## Protein composition of human HEK293 cells expressing fluorescent keratin 8 and keratin 18 (rows 1–431 of 1293)

HEK293 is a human embryonic kidney-derived cell line. These cells were engineered to express keratin 8 fused to GFP and keratin 18 fused to RFP, the partner pair of simple-epithelial intermediate filaments. Cells were synchronized at interphase, mitosis and cytokinesis, and whole-cell proteins were dimethyl-labelled. This page pools the three stages.

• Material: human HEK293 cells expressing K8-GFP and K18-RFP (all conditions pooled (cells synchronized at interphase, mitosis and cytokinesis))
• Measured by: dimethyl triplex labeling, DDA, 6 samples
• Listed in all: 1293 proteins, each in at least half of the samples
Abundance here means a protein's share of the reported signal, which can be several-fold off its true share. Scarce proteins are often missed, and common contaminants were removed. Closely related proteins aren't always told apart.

gene	protein_id	protein_name	amount (%)
TUBB	P07437	Tubulin beta chain	3.1
ACTG1	P63261	Actin, cytoplasmic 2	2.8
ENO1	P06733	Alpha-enolase	2.6
HSP90AB1	P08238	Heat shock protein HSP 90-beta	2.5
HSPA1A/HSPA1B	P0DMV8	Heat shock 70 kDa protein 1A	2.3
TUBA1B/TUBA4A	P68363	Tubulin alpha-1B chain	2.1
H2BC13/H2BC9/H2BC15/…	Q99880	Histone H2B type 1-L	2
EEF1A1/EEF1A1P5	P68104	Elongation factor 1-alpha 1	1.7
GAPDH	P04406	Glyceraldehyde-3-phosphate dehydrogenase	1.6
KRT8	P05787	Keratin, type II cytoskeletal 8	1.5
HSPA8	P11142	Heat shock cognate 71 kDa protein	1.4
PKM	P14618	Pyruvate kinase PKM	1.4
TPI1	P60174	Triosephosphate isomerase	1.3
EEF2	P13639	Elongation factor 2	1.2
ALDOA	P04075	Fructose-bisphosphate aldolase A	1.2
KRT18	P05783	Keratin, type I cytoskeletal 18	1.1
HNRNPA2B1	P22626	Heterogeneous nuclear ribonucleoproteins A2/B1	1.1
HSP90AA1	P07900	Heat shock protein HSP 90-alpha	1.1
NCL	P19338	Nucleolin	0.98
PPIA	P62937	Peptidyl-prolyl cis-trans isomerase A	0.93
LDHB	P07195	L-lactate dehydrogenase B chain	0.91
PRDX1	Q06830	Peroxiredoxin-1	0.84
VIM	P08670	Vimentin	0.81
PGK1	P00558	Phosphoglycerate kinase 1	0.8
NPM1	P06748	Nucleophosmin	0.79
NME2	P22392	Nucleoside diphosphate kinase B	0.72
HSPD1	P10809	60 kDa heat shock protein, mitochondrial	0.7
CKB	P12277	Creatine kinase B-type	0.69
HNRNPK	P61978	Heterogeneous nuclear ribonucleoprotein K	0.61
YWHAE	P62258	14-3-3 protein epsilon	0.58
LDHA	P00338	L-lactate dehydrogenase A chain	0.56
HNRNPA1/HNRNPA1L2	P09651	Heterogeneous nuclear ribonucleoprotein A1	0.55
TUBB4B	P68371	Tubulin beta-4B chain	0.54
RPSA	P08865	Small ribosomal subunit protein uS2	0.47
EEF1G	P26641	Elongation factor 1-gamma	0.46
CCT2	P78371	T-complex protein 1 subunit beta	0.44
HNRNPU	Q00839	Heterogeneous nuclear ribonucleoprotein U	0.44
RACK1	P63244	Small ribosomal subunit protein RACK1	0.43
HSPA5	P11021	Endoplasmic reticulum chaperone BiP	0.42
RAN	P62826	GTP-binding nuclear protein Ran	0.42
H4C1	P62805	Histone H4	0.41
HNRNPC/HNRNPCL1/HNRNPCL2	P07910	Heterogeneous nuclear ribonucleoproteins C1/C2	0.41
RPLP2	P05387	Large ribosomal subunit protein P2	0.4
FASN	P49327	Fatty acid synthase	0.4
UBA1	P22314	Ubiquitin-like modifier-activating enzyme 1	0.39
PHGDH	O43175	D-3-phosphoglycerate dehydrogenase	0.38
CCT8	P50990	T-complex protein 1 subunit theta	0.38
EIF5A/EIF5A2/EIF5AL1	P63241	Eukaryotic translation initiation factor 5A-1	0.37
MDH2	P40926	Malate dehydrogenase, mitochondrial	0.37
HNRNPM	P52272	Heterogeneous nuclear ribonucleoprotein M	0.36
RPS4X	P62701	Small ribosomal subunit protein eS4, X isoform	0.36
YWHAZ	P63104	14-3-3 protein zeta/delta	0.36
HSPE1	P61604	10 kDa heat shock protein, mitochondrial	0.35
CCT3	P49368	T-complex protein 1 subunit gamma	0.35
RPL6	Q02878	Large ribosomal subunit protein eL6	0.34
UCHL1	P09936	Ubiquitin carboxyl-terminal hydrolase isozyme L1	0.33
RPS8	P62241	Small ribosomal subunit protein eS8	0.33
CLTC	Q00610	Clathrin heavy chain 1	0.33
EIF4A1	P60842	Eukaryotic initiation factor 4A-I	0.33
RPL4	P36578	Large ribosomal subunit protein uL4	0.32
H2AC18/H2AC11/H2AC14/…	Q6FI13	Histone H2A type 2-A	0.31
H3C1/H3-3A/H3C15/…	P68431	Histone H3.1	0.31
TKT	P29401	Transketolase	0.3
STIP1	P31948	Stress-induced-phosphoprotein 1	0.3
CCT4	P50991	T-complex protein 1 subunit delta	0.3
NONO	Q15233	Non-POU domain-containing octamer-binding protein	0.3
PA2G4	Q9UQ80	Proliferation-associated protein 2G4	0.29
HNRNPD	Q14103	Heterogeneous nuclear ribonucleoprotein D0	0.29
MIF	P14174	Macrophage migration inhibitory factor	0.29
CFL1	P23528	Cofilin-1	0.29
PCBP1	Q15365	Poly(rC)-binding protein 1	0.29
RPLP0/RPLP0P6	P05388	Large ribosomal subunit protein uL10	0.28
CALM1	P62158	Calmodulin	0.28
PTBP1	P26599	Polypyrimidine tract-binding protein 1	0.28
HSP90B1	P14625	Endoplasmin	0.28
TCP1	P17987	T-complex protein 1 subunit alpha	0.28
HNRNPH1	P31943	Heterogeneous nuclear ribonucleoprotein H	0.27
SOD1	P00441	Superoxide dismutase [Cu-Zn]	0.27
GSTP1	P09211	Glutathione S-transferase P	0.27
CCT6A	P40227	T-complex protein 1 subunit zeta	0.27
HNRNPL	P14866	Heterogeneous nuclear ribonucleoprotein L	0.26
PDIA3	P30101	Protein disulfide-isomerase A3	0.26
PRDX2	P32119	Peroxiredoxin-2	0.25
RPL3	P39023	Large ribosomal subunit protein uL3	0.25
RPS2	P15880	Small ribosomal subunit protein uS5	0.25
RPS27A	P62979	Ubiquitin-ribosomal protein eS31 fusion protein	0.24
KPNB1	Q14974	Importin subunit beta-1	0.24
DDX17	Q92841	Probable ATP-dependent RNA helicase DDX17	0.24
VCP	P55072	Transitional endoplasmic reticulum ATPase	0.24
PGAM1	P18669	Phosphoglycerate mutase 1	0.23
SRSF3	P84103	Serine/arginine-rich splicing factor 3	0.23
DDX39B	Q13838	Spliceosome RNA helicase DDX39B	0.23
SFPQ	P23246	Splicing factor, proline- and glutamine-rich	0.23
RPL7	P18124	Large ribosomal subunit protein uL30	0.23
PTMA	P06454	Prothymosin alpha	0.23
DHX9	Q08211	ATP-dependent RNA helicase A	0.22
PCBP2	Q15366	Poly(rC)-binding protein 2	0.22
CCT5	P48643	T-complex protein 1 subunit epsilon	0.21
MTHFD1	P11586	C-1-tetrahydrofolate synthase, cytoplasmic	0.21
PFN1	P07737	Profilin-1	0.21
AHCY	P23526	Adenosylhomocysteinase	0.21
RPL8	P62917	Large ribosomal subunit protein uL2	0.21
PLS3	P13797	Plastin-3	0.21
KHSRP	Q92945	Far upstream element-binding protein 2	0.21
GART	P22102	Trifunctional purine biosynthetic protein adenosine-3	0.2
MDH1	P40925	Malate dehydrogenase, cytoplasmic	0.2
RPLP1	P05386	Large ribosomal subunit protein P1	0.2
PCNA	P12004	Proliferating cell nuclear antigen	0.2
RPS3A	P61247	Small ribosomal subunit protein eS1	0.2
TXN	P10599	Thioredoxin	0.2
SET/SETSIP	Q01105	Protein SET	0.2
RPL13	P26373	Large ribosomal subunit protein eL13	0.19
XRCC5	P13010	X-ray repair cross-complementing protein 5	0.19
ATP5F1B	P06576	ATP synthase F(1) complex subunit beta, mitochondrial	0.19
IMPDH2	P12268	Inosine-5'-monophosphate dehydrogenase 2	0.19
ACTC1/ACTA1/ACTA2/…	P68032	Actin, alpha cardiac muscle 1	0.19
RPS18	P62269	Small ribosomal subunit protein uS13	0.19
MATR3	P43243	Matrin-3	0.18
PEBP1	P30086	Phosphatidylethanolamine-binding protein 1	0.18
TRIM28	Q13263	Transcription intermediary factor 1-beta	0.18
RPL10	P27635	Large ribosomal subunit protein uL16	0.18
YARS1	P54577	Tyrosine--tRNA ligase, cytoplasmic	0.18
PAICS	P22234	Bifunctional phosphoribosylaminoimidazole carboxylase/phosphoribosylaminoimidazole succinocarboxamide synthetase	0.18
RPL7A	P62424	Large ribosomal subunit protein eL8	0.18
ATP5F1A	P25705	ATP synthase F(1) complex subunit alpha, mitochondrial	0.18
PARP1	P09874	Poly [ADP-ribose] polymerase 1	0.17
PARK7	Q99497	Parkinson disease protein 7	0.17
RANBP1	P43487	Ran-specific GTPase-activating protein	0.17
P4HB	P07237	Protein disulfide-isomerase	0.17
CCT7	Q99832	T-complex protein 1 subunit eta	0.17
RPL5	P46777	Large ribosomal subunit protein uL18	0.17
TAGLN2	P37802	Transgelin-2	0.17
NASP	P49321	Nuclear autoantigenic sperm protein	0.17
CALR	P27797	Calreticulin	0.17
H2BC3/H2BC21/H2BC17/…	P33778	Histone H2B type 1-B	0.17
PRDX6	P30041	Peroxiredoxin-6	0.17
EEF1D	P29692	Elongation factor 1-delta	0.17
CA2	P00918	Carbonic anhydrase 2	0.17
PPIB	P23284	Peptidyl-prolyl cis-trans isomerase B	0.16
KPNA2	P52292	Importin subunit alpha-1	0.16
PDIA6	Q15084	Protein disulfide-isomerase A6	0.16
ACLY	P53396	ATP-citrate synthase	0.16
RPS3	P23396	Small ribosomal subunit protein uS3	0.15
SRSF1	Q07955	Serine/arginine-rich splicing factor 1	0.15
SUMO2	P61956	Small ubiquitin-related modifier 2	0.15
ANP32A	P39687	Acidic leucine-rich nuclear phosphoprotein 32 family member A	0.15
FKBP4	Q02790	Peptidyl-prolyl cis-trans isomerase FKBP4	0.15
GANAB	Q14697	Neutral alpha-glucosidase AB	0.15
HNRNPA3	P51991	Heterogeneous nuclear ribonucleoprotein A3	0.15
FLNA	P21333	Filamin-A	0.15
RPS25	P62851	Small ribosomal subunit protein eS25	0.15
GPI	P06744	Glucose-6-phosphate isomerase	0.14
RPS9	P46781	Small ribosomal subunit protein uS4	0.14
RPS12	P25398	Small ribosomal subunit protein eS12	0.14
HSPA9	P38646	Stress-70 protein, mitochondrial	0.14
TBCA	O75347	Tubulin-specific chaperone A	0.14
HSPA4	P34932	Heat shock 70 kDa protein 4	0.14
EPRS1	P07814	Bifunctional glutamate/proline--tRNA ligase	0.14
ARHGDIA	P52565	Rho GDP-dissociation inhibitor 1	0.14
PTGES3	Q15185	Prostaglandin E synthase 3	0.13
ILF3	Q12906	Interleukin enhancer-binding factor 3	0.13
RPL9	P32969	Large ribosomal subunit protein uL6	0.13
EZR	P15311	Ezrin	0.13
ACTN4	O43707	Alpha-actinin-4	0.13
RPL27A	P46776	Large ribosomal subunit protein uL15	0.13
RUVBL1	Q9Y265	RuvB-like 1	0.13
CLIC1	O00299	Chloride intracellular channel protein 1	0.13
RPL15	P61313	Large ribosomal subunit protein eL15	0.13
PRPF19	Q9UMS4	Pre-mRNA-processing factor 19	0.13
ST13/ST13P4/ST13P5	P50502	Hsc70-interacting protein	0.13
RPS6	P62753	Small ribosomal subunit protein eS6	0.13
RPS11	P62280	Small ribosomal subunit protein uS17	0.13
H1-2	P16403	Histone H1.2	0.13
ANXA5	P08758	Annexin A5	0.13
FUBP1	Q96AE4	Far upstream element-binding protein 1	0.12
CACYBP	Q9HB71	Calcyclin-binding protein	0.12
YWHAQ	P27348	14-3-3 protein theta	0.12
RPS13	P62277	Small ribosomal subunit protein uS15	0.12
FUS	P35637	RNA-binding protein FUS	0.12
PHB1	P35232	Prohibitin 1	0.12
AKR1B1	P15121	Aldo-keto reductase family 1 member B1	0.12
TUBB8	Q3ZCM7	Tubulin beta-8 chain	0.12
RPL27	P61353	Large ribosomal subunit protein eL27	0.12
RPS7	P62081	Small ribosomal subunit protein eS7	0.12
PPA1	Q15181	Inorganic pyrophosphatase	0.12
DDX5	P17844	Probable ATP-dependent RNA helicase DDX5	0.12
IARS1	P41252	Isoleucine--tRNA ligase, cytoplasmic	0.11
PABPC1	P11940	Polyadenylate-binding protein 1	0.11
HINT1	P49773	Adenosine 5'-monophosphoramidase HINT1	0.11
STRAP	Q9Y3F4	Serine-threonine kinase receptor-associated protein	0.11
PPP2R1A	P30153	Serine/threonine-protein phosphatase 2A 65 kDa regulatory subunit A alpha isoform	0.11
IGF2BP1	Q9NZI8	Insulin-like growth factor 2 mRNA-binding protein 1	0.11
EEF1B2	P24534	Elongation factor 1-beta	0.11
LMNB1	P20700	Lamin-B1	0.11
CAND1	Q86VP6	Cullin-associated NEDD8-dissociated protein 1	0.11
ATIC	P31939	Bifunctional purine biosynthesis protein ATIC	0.11
RPL23	P62829	Large ribosomal subunit protein uL14	0.11
CSE1L	P55060	Exportin-2	0.1
RPS20	P60866	Small ribosomal subunit protein uS10	0.1
RUVBL2	Q9Y230	RuvB-like 2	0.1
GLO1	Q04760	Lactoylglutathione lyase	0.1
HSPH1	Q92598	Heat shock protein 105 kDa	0.1
AK2	P54819	Adenylate kinase 2, mitochondrial	0.1
RPL30	P62888	Large ribosomal subunit protein eL30	0.1
SSB	P05455	Lupus La protein	0.1
RPS14	P62263	Small ribosomal subunit protein uS11	0.1
HMGB1	P09429	High mobility group protein B1	0.1
RBBP7	Q16576	Histone-binding protein RBBP7	0.1
NAP1L1	P55209	Nucleosome assembly protein 1-like 1	0.1
MYH9	P35579	Myosin-9	0.1
XRCC6	P12956	X-ray repair cross-complementing protein 6	0.096
RPL12	P30050	Large ribosomal subunit protein uL11	0.094
EFTUD2	Q15029	116 kDa U5 small nuclear ribonucleoprotein component	0.093
SF3B3	Q15393	Splicing factor 3B subunit 3	0.093
YWHAB	P31946	14-3-3 protein beta/alpha	0.093
RPL13A	P40429	Large ribosomal subunit protein uL13	0.09
RBMX/RBMXL1	P38159	RNA-binding motif protein, X chromosome	0.09
APRT	P07741	Adenine phosphoribosyltransferase	0.089
GDI2	P50395	Rab GDP dissociation inhibitor beta	0.089
RPL10A	P62906	Large ribosomal subunit protein uL1	0.088
SRSF7	Q16629	Serine/arginine-rich splicing factor 7	0.087
AARS1	P49588	Alanine--tRNA ligase, cytoplasmic	0.085
CBX3	Q13185	Chromobox protein homolog 3	0.084
ANXA2/ANXA2P2	P07355	Annexin A2	0.084
MYL6	P60660	Myosin light polypeptide 6	0.083
RARS1	P54136	Arginine--tRNA ligase, cytoplasmic	0.083
TXNDC5	Q8NBS9	Thioredoxin domain-containing protein 5	0.082
PRPS1	P60891	Ribose-phosphate pyrophosphokinase 1	0.082
TALDO1	P37837	Transaldolase	0.082
ELAVL1	Q15717	ELAV-like protein 1	0.081
HNRNPR	O43390	Heterogeneous nuclear ribonucleoprotein R	0.081
PSAT1	Q9Y617	Phosphoserine aminotransferase	0.081
HNRNPF	P52597	Heterogeneous nuclear ribonucleoprotein F	0.08
PDIA4	P13667	Protein disulfide-isomerase A4	0.079
SNRPB/SNRPN	P14678	Small nuclear ribonucleoprotein-associated proteins B and B'	0.079
PSMA1	P25786	Proteasome subunit alpha type-1	0.078
DARS1	P14868	Aspartate--tRNA ligase, cytoplasmic	0.078
RPS5	P46782	Small ribosomal subunit protein uS7	0.078
TUBA1A/TUBA3E	Q71U36	Tubulin alpha-1A chain	0.077
PSMA7/PSMA8	O14818	Proteasome subunit alpha type-7	0.077
PGD	P52209	6-phosphogluconate dehydrogenase, decarboxylating	0.077
MAPRE1	Q15691	Microtubule-associated protein RP/EB family member 1	0.076
RPL32	P62910	Large ribosomal subunit protein eL32	0.076
DDT/DDTL	P30046	D-dopachrome decarboxylase	0.074
KHDRBS1	Q07666	KH domain-containing, RNA-binding, signal transduction-associated protein 1	0.074
RPL31	P62899	Large ribosomal subunit protein eL31	0.073
LTA4H	P09960	Leukotriene A-4 hydrolase	0.073
MACROH2A1	O75367	Core histone macro-H2A.1	0.073
PSMA4	P25789	Proteasome subunit alpha type-4	0.073
NUDC	Q9Y266	Nuclear migration protein nudC	0.073
RCC2	Q9P258	Protein RCC2	0.073
RPS28	P62857	Small ribosomal subunit protein eS28	0.072
SUPT16H	Q9Y5B9	FACT complex subunit SPT16	0.072
U2AF2	P26368	Splicing factor U2AF 65 kDa subunit	0.072
GOT2	P00505	Aspartate aminotransferase, mitochondrial	0.071
CYCS	P99999	Cytochrome c	0.071
RPL28	P46779	Large ribosomal subunit protein eL28	0.07
RPL29	P47914	Large ribosomal subunit protein eL29	0.069
CAD	P27708	Multifunctional protein CAD	0.069
RPS10	P46783	Small ribosomal subunit protein eS10	0.069
CBR1	P16152	Carbonyl reductase [NADPH] 1	0.068
NACA	E9PAV3	Nascent polypeptide-associated complex subunit alpha, muscle-specific form	0.068
CDK1	P06493	Cyclin-dependent kinase 1	0.068
RPL11	P62913	Large ribosomal subunit protein uL5	0.068
RPS16	P62249	Small ribosomal subunit protein uS9	0.067
XPO1	O14980	Exportin-1	0.067
MARS1	P56192	Methionine--tRNA ligase, cytoplasmic	0.067
LMNA	P02545	Prelamin-A/C	0.067
EIF2S3/EIF2S3B	P41091	Eukaryotic translation initiation factor 2 subunit 3	0.066
UTP20	O75691	Small subunit processome component 20 homolog	0.065
NME1	P15531	Nucleoside diphosphate kinase A	0.065
DDX3X/DDX3Y	O00571	ATP-dependent RNA helicase DDX3X	0.065
STMN1	P16949	Stathmin	0.065
MCM2	P49736	DNA replication licensing factor MCM2	0.064
RPL21	P46778	Large ribosomal subunit protein eL21	0.064
RPL19	P84098	Large ribosomal subunit protein eL19	0.064
PRDX3	P30048	Thioredoxin-dependent peroxide reductase, mitochondrial	0.064
PDCD6IP	Q8WUM4	Programmed cell death 6-interacting protein	0.064
IPO5	O00410	Importin-5	0.064
RPL17	P18621	Large ribosomal subunit protein uL22	0.064
RPS23	P62266	Small ribosomal subunit protein uS12	0.063
RPL22	P35268	Large ribosomal subunit protein eL22	0.063
YBX1	P67809	Y-box-binding protein 1	0.063
TPT1	P13693	Translationally-controlled tumor protein	0.062
TUFM	P49411	Elongation factor Tu, mitochondrial	0.062
HNRNPAB	Q99729	Heterogeneous nuclear ribonucleoprotein A/B	0.062
PYGL	P06737	Glycogen phosphorylase, liver form	0.062
BOLA2	Q9H3K6	BolA-like protein 2	0.062
SND1	Q7KZF4	Staphylococcal nuclease domain-containing protein 1	0.061
PSMB6	P28072	Proteasome subunit beta type-6	0.061
SSRP1	Q08945	FACT complex subunit SSRP1	0.061
ASNS	P08243	Asparagine synthetase [glutamine-hydrolyzing]	0.061
NOLC1	Q14978	Nucleolar and coiled-body phosphoprotein 1	0.06
DDX1	Q92499	ATP-dependent RNA helicase DDX1	0.06
CAP1	Q01518	Adenylyl cyclase-associated protein 1	0.06
RPL34	P49207	Large ribosomal subunit protein eL34	0.059
HPRT1	P00492	Hypoxanthine-guanine phosphoribosyltransferase	0.059
SRSF6/SRSF4	Q13247	Serine/arginine-rich splicing factor 6	0.059
API5	Q9BZZ5	Apoptosis inhibitor 5	0.059
RCC1	P18754	Regulator of chromosome condensation	0.058
ILF2	Q12905	Interleukin enhancer-binding factor 2	0.058
PHB2	Q99623	Prohibitin-2	0.058
RPL35	P42766	Large ribosomal subunit protein uL29	0.057
H2AZ2/H2AZ1	Q71UI9	Histone H2A.V	0.056
PRDX4	Q13162	Peroxiredoxin-4	0.055
HSPB1	P04792	Heat shock protein beta-1	0.055
DYNC1H1	Q14204	Cytoplasmic dynein 1 heavy chain 1	0.055
EIF3B	P55884	Eukaryotic translation initiation factor 3 subunit B	0.055
RTCB	Q9Y3I0	RNA-splicing ligase RtcB homolog	0.055
UBE2N	P61088	Ubiquitin-conjugating enzyme E2 N	0.055
RANGAP1	P46060	Ran GTPase-activating protein 1	0.055
SNRPD3	P62318	Small nuclear ribonucleoprotein Sm D3	0.055
NUTF2	P61970	Nuclear transport factor 2	0.053
RPS26/RPS26P11	P62854	Small ribosomal subunit protein eS26	0.053
RPL18A	Q02543	Large ribosomal subunit protein eL20	0.053
SNRPD2	P62316	Small nuclear ribonucleoprotein Sm D2	0.053
ALDOC	P09972	Fructose-bisphosphate aldolase C	0.053
UBE2M	P61081	NEDD8-conjugating enzyme Ubc12	0.053
APEX1	P27695	DNA repair nuclease/redox regulator APEX1	0.052
EIF3I	Q13347	Eukaryotic translation initiation factor 3 subunit I	0.052
VCL	P18206	Vinculin	0.051
MCM6	Q14566	DNA replication licensing factor MCM6	0.051
ANP32B	Q92688	Acidic leucine-rich nuclear phosphoprotein 32 family member B	0.051
SARS1	P49591	Serine--tRNA ligase, cytoplasmic	0.051
SRSF2	Q01130	Serine/arginine-rich splicing factor 2	0.051
SF3B2	Q13435	Splicing factor 3B subunit 2	0.05
PPP1CB	P62140	Serine/threonine-protein phosphatase PP1-beta catalytic subunit	0.05
ESD	P10768	S-formylglutathione hydrolase	0.05
RPS15A	P62244	Small ribosomal subunit protein uS8	0.05
TLN1	Q9Y490	Talin-1	0.05
MCM3	P25205	DNA replication licensing factor MCM3	0.05
SF3A1	Q15459	Splicing factor 3A subunit 1	0.05
EIF3A	Q14152	Eukaryotic translation initiation factor 3 subunit A	0.049
PSMD2	Q13200	26S proteasome non-ATPase regulatory subunit 2	0.048
FKBP3	Q00688	Peptidyl-prolyl cis-trans isomerase FKBP3	0.048
EIF3L	Q9Y262	Eukaryotic translation initiation factor 3 subunit L	0.047
MCM4	P33991	DNA replication licensing factor MCM4	0.047
RPS15	P62841	Small ribosomal subunit protein uS19	0.047
SNU13	P55769	NHP2-like protein 1	0.047
SNRNP200	O75643	U5 small nuclear ribonucleoprotein 200 kDa helicase	0.047
ANXA6	P08133	Annexin A6	0.047
YWHAG	P61981	14-3-3 protein gamma	0.046
SLC25A5	P05141	ADP/ATP translocase 2	0.046
CTPS1	P17812	CTP synthase 1	0.046
CSTB	P04080	Cystatin-B	0.046
DDB1	Q16531	DNA damage-binding protein 1	0.046
PCMT1	P22061	Protein-L-isoaspartate(D-aspartate) O-methyltransferase	0.046
SERPINH1	P50454	Serpin H1	0.046
TARDBP	Q13148	TAR DNA-binding protein 43	0.046
ERH	P84090	Enhancer of rudimentary homolog	0.045
SPTAN1	Q13813	Spectrin alpha chain, non-erythrocytic 1	0.045
RPS21	P63220	Small ribosomal subunit protein eS21	0.045
RPL18	Q07020	Large ribosomal subunit protein eL18	0.045
RPA1	P27694	Replication protein A 70 kDa DNA-binding subunit	0.044
TRA2B	P62995	Transformer-2 protein homolog beta	0.044
PSMA6	P60900	Proteasome subunit alpha type-6	0.044
MCM7	P33993	DNA replication licensing factor MCM7	0.044
LUC7L2	Q9Y383	Putative RNA-binding protein Luc7-like 2	0.044
VDAC1	P21796	Non-selective voltage-gated ion channel VDAC1	0.044
SRP14	P37108	Signal recognition particle 14 kDa protein	0.044
BANF1	O75531	Barrier-to-autointegration factor	0.043
EIF3C/EIF3CL	Q99613	Eukaryotic translation initiation factor 3 subunit C	0.043
RPL26/RPL26L1	P61254	Large ribosomal subunit protein uL24	0.043
EIF4G1	Q04637	Eukaryotic translation initiation factor 4 gamma 1	0.043
TUBB2B	Q9BVA1	Tubulin beta-2B chain	0.043
DAZAP1	Q96EP5	DAZ-associated protein 1	0.042
AHSA1	O95433	Activator of 90 kDa heat shock protein ATPase homolog 1	0.042
BCLAF1	Q9NYF8	Bcl-2-associated transcription factor 1	0.042
PSMC2	P35998	26S proteasome regulatory subunit 7	0.042
MARCKSL1	P49006	MARCKS-related protein	0.042
CDKN2A	P42771	Cyclin-dependent kinase inhibitor 2A	0.042
EIF4A3	P38919	Eukaryotic initiation factor 4A-III	0.042
HNRNPA0	Q13151	Heterogeneous nuclear ribonucleoprotein A0	0.041
CAPZA1	P52907	F-actin-capping protein subunit alpha-1	0.041
FBL	P22087	rRNA 2'-O-methyltransferase fibrillarin	0.041
IPO7	O95373	Importin-7	0.041
RPS19	P39019	Small ribosomal subunit protein eS19	0.041
SNRNP70	P08621	U1 small nuclear ribonucleoprotein 70 kDa	0.04
EIF3E	P60228	Eukaryotic translation initiation factor 3 subunit E	0.04
C1QBP	Q07021	Complement component 1 Q subcomponent-binding protein, mitochondrial	0.04
PSMA5	P28066	Proteasome subunit alpha type-5	0.04
RPA3	P35244	Replication protein A 14 kDa subunit	0.04
CLTA	P09496	Clathrin light chain A	0.04
SHMT2	P34897	Serine hydroxymethyltransferase, mitochondrial	0.039
YWHAH	Q04917	14-3-3 protein eta	0.039
RPL14	P50914	Large ribosomal subunit protein eL14	0.039
NUDT21	O43809	Cleavage and polyadenylation specificity factor subunit 5	0.039
PSMB5	P28074	Proteasome subunit beta type-5	0.039
WARS1	P23381	Tryptophan--tRNA ligase, cytoplasmic	0.039
PUF60	Q9UHX1	Poly(U)-binding-splicing factor PUF60	0.038
G3BP1	Q13283	Ras GTPase-activating protein-binding protein 1	0.038
PSMA3	P25788	Proteasome subunit alpha type-3	0.038
TPM3	P06753	Tropomyosin alpha-3 chain	0.038
TPR	P12270	Nucleoprotein TPR	0.038
THRAP3	Q9Y2W1	Thyroid hormone receptor-associated protein 3	0.038
HNRNPH3	P31942	Heterogeneous nuclear ribonucleoprotein H3	0.038
LAP3	P28838	Cytosol aminopeptidase	0.038
U2AF1	Q01081	Splicing factor U2AF 35 kDa subunit	0.037
SF1	Q15637	Splicing factor 1	0.037
HSD17B4	P51659	Peroxisomal multifunctional enzyme type 2	0.037
RPL23A	P62750	Large ribosomal subunit protein uL23	0.037
TARS1	P26639	Threonine--tRNA ligase 1, cytoplasmic	0.036
CS	O75390	Citrate synthase, mitochondrial	0.036
BCCIP	Q9P287	BRCA2 and CDKN1A-interacting protein	0.036
SRRM2	Q9UQ35	Serine/arginine repetitive matrix protein 2	0.036
ATP5F1D	P30049	ATP synthase F(1) complex subunit delta, mitochondrial	0.036
GLOD4	Q9HC38	Glyoxalase domain-containing protein 4	0.036
DCTN2	Q13561	Dynactin subunit 2	0.035
RPL36AL/RPL36A	Q969Q0	Ribosomal protein eL42-like	0.035
PSMC5	P62195	26S proteasome regulatory subunit 8	0.035
RPL37A	P61513	Large ribosomal subunit protein eL43	0.035
UBA2	Q9UBT2	SUMO-activating enzyme subunit 2	0.035
EIF5	P55010	Eukaryotic translation initiation factor 5	0.035
PSMB1	P20618	Proteasome subunit beta type-1	0.035
EIF3F	O00303	Eukaryotic translation initiation factor 3 subunit F	0.035
PFAS	O15067	Phosphoribosylformylglycinamidine synthase	0.035
EWSR1	Q01844	RNA-binding protein EWS	0.034
GSTO1	P78417	Glutathione S-transferase omega-1	0.034
ERP29	P30040	Endoplasmic reticulum resident protein 29	0.034
NPEPPS	P55786	Puromycin-sensitive aminopeptidase	0.034
RBBP4	Q09028	Histone-binding protein RBBP4	0.034
UBE2V1	Q13404	Ubiquitin-conjugating enzyme E2 variant 1	0.034
ALYREF	Q86V81	THO complex subunit 4	0.034
PNP	P00491	Purine nucleoside phosphorylase	0.034
PRMT5	O14744	Protein arginine N-methyltransferase 5	0.033
SUB1	P53999	Activated RNA polymerase II transcriptional coactivator p15	0.033
PGM1	P36871	Phosphoglucomutase-1	0.033
PSMD6	Q15008	26S proteasome non-ATPase regulatory subunit 6	0.033
JPT1	Q9UK76	Jupiter microtubule associated homolog 1	0.032
ALDH9A1	P49189	4-trimethylaminobutyraldehyde dehydrogenase	0.032
SNRPA	P09012	U1 small nuclear ribonucleoprotein A	0.032

Keratin 8 and keratin 18 rank among the most abundant proteins, which largely reflects the introduced fusion constructs, not the endogenous levels of this line. Otherwise the list is dominated by cytoskeletal, glycolytic, chaperone and RNA-binding proteins such as heterogeneous nuclear ribonucleoproteins, nucleolin and nucleophosmin, typical of a fast-growing cultured line.